# def2, Peptide deformylase, Clostridioides difficile

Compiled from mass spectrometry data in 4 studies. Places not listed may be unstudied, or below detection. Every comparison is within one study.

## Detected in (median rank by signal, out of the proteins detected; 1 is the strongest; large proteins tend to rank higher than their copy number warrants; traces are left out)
- cultured cells: #400 of 1300 (2 studies, 340 to 460)
- cultured cells (Clostridioides difficile with Agathobacter rectalis): #730 of 1700 (1 study)

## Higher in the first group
- co-culture with Agathobacter rectalis vs mono-culture — Clostridioides difficile 630 grown anaerobically in mGAM medium — 3-fold (n=4)

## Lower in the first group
- co-culture with Bifidobacterium longum (separated by transwell membrane, 10 h) vs monoculture — Clostridioides difficile ATCC 9689 cells grown in RCM medium in a transwell bottom chamber — 2-fold (n=4)